== BCS1L Mitochondrial chaperone BCS1, Bos taurus [Q5E9H5] ==

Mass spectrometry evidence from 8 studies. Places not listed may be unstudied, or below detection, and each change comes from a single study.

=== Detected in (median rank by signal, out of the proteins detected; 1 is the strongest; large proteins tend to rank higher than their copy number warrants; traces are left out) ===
• embryo: #660 of 1700 (1 study)
• sperm: #690 of 1700 (3 studies, 130 to 770)
• 8-12 cell embryo: #970 of 1600 (1 study)
• 4-6 cell embryo: #990 of 1600 (1 study)
• kidney: #2000 of 5200 (1 study)
• blastocyst: #1500 of 2300 (1 study)

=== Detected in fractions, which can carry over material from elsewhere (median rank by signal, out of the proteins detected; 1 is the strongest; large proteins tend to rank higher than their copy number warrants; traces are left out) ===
• heart, mitochondria: #440 of 3500 (1 study)